DNA-(apurinic or apyrimidinic site) lyase (ROHU_014295) in Labeo rohita

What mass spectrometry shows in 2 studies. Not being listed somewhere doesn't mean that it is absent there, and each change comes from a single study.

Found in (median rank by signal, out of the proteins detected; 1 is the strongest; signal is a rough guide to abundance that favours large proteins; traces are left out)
• intestine | rank 150 of 2000 (1 study)
• kidney | rank 120 of 820 (1 study)
• kidney (Labeo rohita with Edwardsiella tarda) | rank 120 of 660 (1 study)